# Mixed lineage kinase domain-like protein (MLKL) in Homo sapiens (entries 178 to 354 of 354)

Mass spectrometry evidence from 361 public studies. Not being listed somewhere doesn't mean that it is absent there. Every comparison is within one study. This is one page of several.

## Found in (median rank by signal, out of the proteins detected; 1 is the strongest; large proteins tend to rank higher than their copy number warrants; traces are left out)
• lung tumor  #3500 of 6800 (2 studies, 2400 to 4700)
• SUM159PT cells  #3300 of 6000 (2 studies, 2400 to 4200)
• A549-ACE2 cells (Homo sapiens with Severe acute respiratory syndrome-related coronavirus)  #3200 of 5700 (1 study)
• RCC4 cells  #3400 of 6300 (1 study)
• mobilized peripheral blood CD34+ cells  #3900 of 8300 (1 study)
• MM6 cells  #3300 of 5900 (1 study)
• SET-2 cells  #3300 of 5900 (1 study)
• A549 cells (Homo sapiens with Severe acute respiratory syndrome coronavirus 2)  #3000 of 4500 (3 studies, 2000 to 4100)
• BT-474 cells  #3300 of 5600 (1 study)
• LNCaP cells  #3200 of 5300 (2 studies, 2500 to 3900)
• mammary epithelial and breast cancer cell lines  #2900 of 4300 (1 study)
• head and neck squamous cell carcinoma tumor  #4200 of 9200 (1 study)
• SK-MEL-28 cells  #4600 of 11000 (1 study)
• EGI-1 cells  #3400 of 5800 (1 study)
• MDA-MB-468 cells  #3700 of 6700 (3 studies, 2100 to 4300)
• MV4-11 cells  #3800 of 7000 (4 studies, 2800 to 4200)
• HBEC3-KT cells  #3100 of 4600 (1 study)
• ES-2 cells  #3100 of 4800 (1 study)
• iPSC-derived cardiomyocytes  #3500 of 6000 (1 study)
• NCI-H292 cells  #3500 of 6000 (1 study)
• SK-OV-3 cells  #3200 of 4900 (2 studies, 3100 to 3200)
• GP2d cells  #3600 of 6200 (1 study)
• aortic endothelial cells  #4200 of 8600 (1 study)
• MIA PaCa-2 cells  #3300 of 5200 (3 studies, 1900 to 4800)
• fibroblasts (Homo sapiens with Murine respirovirus)  #3900 of 7300 (1 study)
• SaOS-2 cells  #3800 of 7000 (1 study)
• SD-1 cells  #3500 of 5700 (1 study)
• NCI-H1975 cells  #4100 of 7900 (1 study)
• SK-N-BE(2) cells  #4000 of 7600 (1 study)
• KYSE-270 cells  #4200 of 8300 (1 study)
• naive T cells  #3400 of 5400 (1 study)
• DU145 cells  #3700 of 6000 (1 study)
• EBC-1 cells  #4000 of 7100 (1 study)
• metastatic pancreatic ductal adenocarcinoma tumor  #4000 of 7000 (1 study)
• ovarian tumor  #3900 of 6800 (2 studies, 3900 to 4000)
• H441 cells  #4200 of 7700 (2 studies, 3700 to 4700)
• KG-1a cells  #3700 of 6000 (1 study)
• Huh7 cells  #4400 of 8600 (2 studies, 1500 to 7400)
• kidney tubular epithelial cells  #4600 of 9200 (1 study)
• foreskin fibroblasts  #4500 of 9000 (1 study)
• coronary artery endothelial cells  #3300 of 4800 (1 study)
• esophagus  #3700 of 5900 (2 studies, 3600 to 3800)
• liver endothelial cells  #4400 of 8400 (1 study)
• HCT116 cells  #4300 of 8100 (6 studies, 2700 to 5200)
• colorectal cancer organoids  #3800 of 6300 (2 studies, 3500 to 4200)
• peripheral blood leukemia cells  #3700 of 5600 (1 study)
• THP-1 cells  #3800 of 6100 (8 studies, middle half 2600 to 3900)
• HEK293T cells  #4400 of 8000 (2 studies, 3700 to 5100)
• cardiac endothelial cells  #4500 of 8400 (1 study)
• Caco-2 cells (Homo sapiens with Severe acute respiratory syndrome coronavirus 2)  #3800 of 6100 (2 studies, 3000 to 4700)
• HEK293 cells  #3800 of 6100 (7 studies, 2700 to 4800)
• EOL-1 cells  #3800 of 5900 (1 study)
• 22Rv1 cells  #3500 of 5100 (1 study)
• skin organoid epidermis  #4200 of 7100 (1 study)
• pancreatic cancer cells  #4200 of 7000 (2 studies, 4000 to 4300)
• Hs 578T cells  #3700 of 5500 (1 study)
• Panc 10.05 cells  #3700 of 5500 (1 study)
• aortic smooth muscle cells  #3600 of 5300 (1 study)
• U-87 MG cells  #4400 of 7900 (2 studies, 3700 to 5200)
• DLD-1 cells  #4700 of 8900 (3 studies, 2700 to 4800)
• T-ALL cells  #4400 of 7500 (1 study)
• synovial membrane  #4300 of 7000 (1 study)
• JJN-3 cells  #4700 of 8400 (1 study)
• HepG2 cells  #4600 of 8000 (8 studies, middle half 4300 to 4900)
• blood outgrowth endothelial cells  #4700 of 8300 (1 study)
• colorectal tumor  #5100 of 10000 (1 study)
• BLM cells  #4600 of 7700 (1 study)
• mesenchymal stem cells  #4300 of 6900 (2 studies, 4300 to 4400)
• U2OS cells  #5100 of 9300 (2 studies, 4500 to 5700)
• MM.1S cells  #4600 of 7600 (2 studies, 3900 to 5400)
• jejunal mucosa  #4300 of 6400 (1 study)
• MD55A3 cells  #4600 of 7700 (1 study)
• SU.86.86 cells  #4800 of 7900 (1 study)
• DAOY cells  #4500 of 7000 (1 study)
• CD8+ CAR-T cells  #4300 of 6400 (1 study)
• embryonic stem cells  #4800 of 8000 (2 studies, 3700 to 5900)
• K562 cells  #4700 of 7600 (6 studies, 2600 to 5200)
• iPSC-derived macrophages  #4600 of 7200 (2 studies, 3200 to 6000)
• induced pluripotent stem cells  #4800 of 7800 (4 studies, 4500 to 5300)
• NCI-H929 cells  #5100 of 8500 (1 study)
• SEM cells  #5000 of 8100 (1 study)
• Ewing sarcoma cells  #4800 of 7300 (1 study)
• MEG-01 cells  #4900 of 7300 (2 studies, 4700 to 5000)
• gastric cancer cell lines  #5100 of 7500 (1 study)
• MEL202 R625G-DEG cells  #5300 of 7900 (1 study)
• PANC-1 cells  #5600 of 8400 (1 study)
• embryoid bodies  #6000 of 9000 (1 study)

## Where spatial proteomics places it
• cytosol  NCI-H1975 cells, SGBS preadipocytes
• nucleus  U2OS cells

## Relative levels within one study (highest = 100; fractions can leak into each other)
• kidney cancer cell lines 100, thyroid cancer cells 74, pleura cancer cell lines 69, stomach cancer cell lines 65, down to bone cancer cell lines 21
• LCC2 cells 100, HCC1937 cells 85, HCC1187 cells 48, HCC1954 cells 38, down to BT-549 cells 26
• HCC38 cells 100, BT-20 cells 90, SUM149PT cells 72, T47D cells 69, down to MDA-MB-157 cells 37
• RKO cells 100, HT-29 cells 61, induced pluripotent stem cells 29
• foreskin fibroblasts 100, embryonic stem cells 48, embryoid bodies 46
• foreskin fibroblasts 100, embryonic stem cells 76, embryoid bodies 42
• U-937 cells 100, PL-21 cells 89, Kasumi-1 cells 86, SKM-1 cells 81, down to RS4;11 cells 10
• COG-LL-356h cells 100, A3 cells 84, CCRF-SB cells 83, Jurkat cells 83, down to MN-60 cells 21
• KYSE-270 cells 100, SU.86.86 cells 67, COR-L24 cells 2
• HuH-1 cells 100, PLC/PRF/5 cells 79, HLF cells 66, HLE cells 63, down to Hep3B cells 4
• A431 cells 100, Jurkat cells 65, SK-MEL-147 cells 54, LPS141 cells 53, down to SK-MEL-2 cells 13
• AsPC-1 cells 100, SW1990 cells 88, Panc 10.05 cells 59, HPAC cells 25, down to PANC-1 cells 8
• HuH-1 cells 100, PLC/PRF/5 cells 78, HLF cells 65, HLE cells 63, down to Hep3B cells 4
• JHOC-5 cells 100, CaOV3 cells 96, SK-OV-3 cells 41, ES-2 cells 38
• NOMO-1 cells 100, MOLM-16 cells 41, K562 cells 32

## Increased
• IFN-beta deltaS13 10x vs mock, in human A549 lung epithelial cells carrying an ISG15-promoter Renilla reporter (AIR cells): 2.5x (n=3)
• EBV infection (7 days) vs uninfected, in primary B cells isolated from human peripheral blood and cultured: 1.7x (n=3)
• EBV infection (14 days) vs uninfected, in primary B cells isolated from human peripheral blood and cultured: 1.8x (n=3)
• EBV infection (28 days) vs uninfected, in primary B cells isolated from human peripheral blood and cultured: 1.6x (n=3)
• 24 h after induction vs uninduced, both DMSO vehicle, in chromatin fraction of human BLaER1 cells: 2.1x (n=3)
• interferon gamma vs untreated, in cultured human brain endothelial cells: 1.8x (n=3)
• SARS-CoV-2 infection (24 h) vs mock, in human Calu-3 cells: 1.7x (n=3)
• alpha variant SARS-CoV-2 (7 days) vs not infected, in human Calu-3 lung adenocarcinoma cells: 1.3x (n=3)
• HSV-1 infection 36 h vs 0 h, in human gingival fibroblasts cultured in vitro: 1.8x (n=3)
• HSV-1 infection 48 h vs 0 h, in human gingival fibroblasts cultured in vitro: 1.8x (n=3)
• HSV-1 infection 72 h vs 0 h, in human gingival fibroblasts cultured in vitro: 1.7x (n=3)
• BRG1 knockout after 8 months vs early time point, in human HCT116 colorectal cancer cells: 1.9x (n=2)
• interferon gamma vs untreated, in cultured human umbilical vein endothelial cells: 2.1x (n=3)
• passage 0 vs day 17 of differentiation, in human induced pluripotent stem cells differentiated into keratinocytes in culture: quantified only in Passage 0 (n=5)
• apical-out suspension culture vs Matrigel culture, both in differentiation medium for 6 days, in human jejunal enteroids derived from adult stem cells: 7.1x (n=4)
• erdafitinib-resistant vs parental, in human JMSU1 bladder cancer cells: 1.7x (n=3)
• chronic BRAF-inhibitor resistant vs parental, both DMSO-treated, in human K029A melanoma cells: 4.5x (n=3)
• imatinib-resistant ImR vs parental K562, both drug-free, in human K562 chronic myeloid leukemia cells and their imatinib-resistant derivative ImR: 1.4x (n=4)
• lymphocyte-rich hepatocellular carcinoma vs adjacent normal tissue, in formalin-fixed paraffin-embedded liver tissue from patients with hepatocellular carcinoma: 2.5x (n=13)
• interferon gamma vs untreated, in cultured human liver endothelial cells: 2.4x (n=3)
• FGF2 (24 h) vs control, in human MCF-7 breast cancer cells: 1.7x (n=3)
• FGF4 (24 h) vs control, in human MCF-7 breast cancer cells: 1.8x (n=3)
• cytokine treatment vs untreated, in human melanoma cells (total cell lysate): 3.4x (n=3)
• CAF-induced MDSC vs immature dendritic cells, in monocyte-derived myeloid cells from healthy human blood donors: 3.2x (n=3)
• IFN-γ (24 h) vs no IFN-γ, both with negative control siRNA, in human NCI-H1944 lung adenocarcinoma cells: 1.3x (n=3)
• PC3 prostate cancer cells vs benign RWPE-1 cells, both in MEM, in human PC3 prostate cancer cells vs human RWPE-1 benign prostate epithelial cells: 1.5x (n=3)
• periprosthetic joint infection vs non-infectious arthroplasty failure, in sonicate fluid from arthroplasty components removed at revision surgery from people: 2.4x (n=24)
• SW620 vs SW480 cells, in human SW620 colorectal adenocarcinoma cells vs human SW480 colorectal adenocarcinoma cells: 1.7x (n=3)
• 40 nM bis-HTE-dd-cGAMP for 18 h vs untreated, in human THP-1 monocytic cells: 2.3x (n=4)
• heat-inactivated MVA (12 h) vs mock-infected (12 h), in PMA-differentiated human THP-1 macrophages: 1.8x (n=2)

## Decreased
• 22Rv1 prostate cancer cells vs benign RWPE-1 cells, both in MEM, in human 22Rv1 prostate cancer cells vs human RWPE-1 benign prostate epithelial cells: quantified only in RWPE-1 MEM (n=3)
• vemurafenib (24 h) vs untreated, in human A375 melanoma cells: 1.7x (n=3)
• CR-1-31-B (10 nM, 36 h) vs DMSO, in human A375 melanoma cells: 1.9x (n=4)
• embryoid bodies vs iPSCs, in embryoid bodies differentiated from human hi12 iPSCs vs human hi12 induced pluripotent stem cells: 3.9x (n=3)
• embryoid body differentiation vs undifferentiated stem cells, in embryoid bodies differentiated from human HS980 embryonic stem cells vs human HS980 embryonic stem cells: 1.7x (n=3)
• neoplastic parenchyma vs histologically healthy acinar parenchyma, in microdissected parenchymal regions of pancreas from pancreatic ductal adenocarcinoma patients: 3.6x (n=9)
• COX6B1 knockout vs wild type, in human HEK293 cells: 2.4x (n=3)
• venetoclax-azacitidine resistant subline vs parental, in human HL-60 acute myeloid leukemia cells: quantified only in parental (n=4)
• PHD2 and GSTP1 double knockout vs control, in human HT29 colorectal cancer cells: 2.1x (n=3)
• DMAG-17 (3 days) vs untreated, in proliferative early-passage human IMR90 lung fibroblasts: 1.7x (n=3)
• iPSC 201B7 vs parental dermal fibroblasts, in human induced pluripotent stem cells 201B7 vs human dermal fibroblasts HDF1388 in culture: 2.6x (n=3)
• day 17 of differentiation vs day 0, in human induced pluripotent stem cells differentiated into keratinocytes in culture: quantified only in Day 0 (n=5)
• differentiation day 1 (24 h) vs proliferating myoblasts (day -1), in immortalized human KM155C25 skeletal muscle satellite cells: 1.3x (n=3)
• differentiation day 2 (48 h) vs proliferating myoblasts (day -1), in immortalized human KM155C25 skeletal muscle satellite cells: 1.6x (n=3)
• differentiation day 3 (72 h) vs proliferating myoblasts (day -1), in immortalized human KM155C25 skeletal muscle satellite cells: 1.7x (n=3)
• differentiation day 4 (96 h) vs proliferating myoblasts (day -1), in immortalized human KM155C25 skeletal muscle satellite cells: 1.6x (n=3)
• LNCaP prostate cancer cells vs benign RWPE-1 cells, both in MEM, in human LNCaP prostate cancer cells vs human RWPE-1 benign prostate epithelial cells: 2x (n=3)
• co-culture with neural progenitor cells vs spheroids alone, in human MCF-7 breast cancer cells FACS-sorted from 3D spheroids: 1.3x (n=4)
• long-term estrogen-deprived (LTED) vs parental, both serum-starved and unstimulated, in human MCF7 breast cancer cells: 3.3x (n=3)
• tamoxifen-resistant (TAMR) vs parental, both serum-starved and unstimulated, in human MCF7 breast cancer cells: 2x (n=3)
• long-term estrogen-deprived (LTED) cells in their own estrogen-free medium vs parental cells in normal medium, in human MCF7 breast cancer cells: 3.7x (n=3)
• tamoxifen-resistant (TAMR) cells with 4-hydroxytamoxifen vs parental cells in normal medium, in human MCF7 breast cancer cells: 1.7x (n=3)
• long-term estrogen deprivation vs parental regular medium, in human MCF7 breast cancer cells: 3.9x (n=3)
• doxycycline-induced EWSR1-FLI1 knockdown vs untreated, in human MHH-ES-1 Ewing sarcoma cells with doxycycline-inducible EWSR1-FLI1 shRNA: 1.6x (n=3)
• radioresistant OE33R vs parental radiosensitive OE33P, in human OE33 oesophageal adenocarcinoma cells: 2.3x (n=4)
• 5 uM brequinar (24 h) vs DMSO, in human PaTu-8902 pancreatic cancer cells: 1.4x (n=3)
• 500 nM brequinar (7 days) vs DMSO, in human PaTu-8902 pancreatic cancer cells: 1.4x (n=3)
• 5 uM brequinar (7 days) vs DMSO, in human PaTu-8902 pancreatic cancer cells: 1.6x (n=3)
• temozolomide for 6 days vs untreated, in human U251 glioblastoma cells under continuous temozolomide treatment: 1.7x (n=5)

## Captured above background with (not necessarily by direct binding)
• x-alk-IAA probe with UV vs DMSO vehicle, in neutravidin pull-downs of clicked probe-labeled proteins from human epithelial cancer cells: quantified only in x-alk-IAA UV (n=4)
• x-alk-IAA probe with UV vs without UV, in neutravidin pull-downs of clicked probe-labeled proteins from human epithelial cancer cells: 58x (n=4)
• EV RNA-tagged pull-down vs control, 5 h co-incubation, in RNA-binding protein pull-downs from human Jurkat T cells co-incubated with EVs from RBE cells: quantified only in EV RNA 5 h (n=3)

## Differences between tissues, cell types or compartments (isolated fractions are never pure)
• nucleus vs cytosol, resting cells, in Homo sapiens CD4+ T cells: 4.9x lower (n=3)
• membrane/organelle fraction vs cytosol, resting cells, in Homo sapiens CD4+ T cells: 2.5x lower (n=3)
• foreskin fibroblasts vs H9 embryonic stem cells, in Homo sapiens: 2x higher (n=3)
• foreskin fibroblasts vs HS980 embryonic stem cells, in Homo sapiens: 1.3x higher (n=3)
• immortalized HCMEC/D3 cells vs primary HBMVEC, in Homo sapiens: 2.3x lower (n=3)
• HepG2 cells vs PH5CH hepatocytes, in Homo sapiens: 1.7x lower (n=3)
• HT-29 cells vs iPSCs, in Homo sapiens: 2.1x higher (n=3)
• HUVECs vs iPSCs, in Homo sapiens: 7.1x higher (n=3)
• KURAMOCHI vs CAOV3 cells, in Homo sapiens: 2.7x lower (n=6)
• RKO cells vs iPSCs, in Homo sapiens: 3.4x higher (n=3)

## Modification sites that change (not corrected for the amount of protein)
• K331 ubiquitination (GlyGly on lysine) (Q8NB16): treated vs untreated, in human cultured cells used for NOD2 signaling experiments, enriched for ubiquitin remnant peptides: 4.1x higher (n=4)